Danio rerio srrt, Serrate RNA effector molecule homolog

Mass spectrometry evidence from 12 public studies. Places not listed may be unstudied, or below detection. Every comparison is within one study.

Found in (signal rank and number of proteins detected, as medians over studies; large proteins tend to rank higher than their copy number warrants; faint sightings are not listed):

brain — rank 400 of 800 (1 study)
larva — rank 920 of 3700 (2 studies, 720 to 1100)
embryo — rank 960 of 3800 (3 studies, 940 to 980)
PAC2 cells — rank 1700 of 6400 (1 study)
retina — rank 760 of 1300 (1 study)
liver — rank 1900 of 5200 (1 study)
eye — rank 1400 of 2700 (1 study)
larval trunk — rank 2200 of 5700 (1 study)
ventricle — rank 2200 of 5000 (1 study)
atrium — rank 2300 of 5300 (1 study)